Chlorocebus sabaeus CENPM (Centromere protein M) [A0A0D9R096]

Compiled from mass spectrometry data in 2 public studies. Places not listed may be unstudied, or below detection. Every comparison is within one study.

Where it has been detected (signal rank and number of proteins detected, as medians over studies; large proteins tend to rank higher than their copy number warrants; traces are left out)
- Vero E6 cells; rank 4200 of 6100 (1 study)
- COS-7 cells; rank 5500 of 7900 (1 study)

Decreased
- SARS-CoV-2 infection (24 h) vs mock, in Vero E6 African green monkey kidney cells: 1.6× (n=3)